Chlorocebus sabaeus PRUNE1 Prune exopolyphosphatase 1

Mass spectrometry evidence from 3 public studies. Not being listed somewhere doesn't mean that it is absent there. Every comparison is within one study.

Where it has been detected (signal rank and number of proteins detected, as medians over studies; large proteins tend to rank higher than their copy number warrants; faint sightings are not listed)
Vero E6 cells (Chlorocebus sabaeus with Severe acute respiratory syndrome coronavirus 2)	no. 3600 of 6100 (1 study)
Vero E6 cells	no. 3300 of 5100 (2 studies, 2800 to 3700)
COS-7 cells	no. 4200 of 7900 (1 study)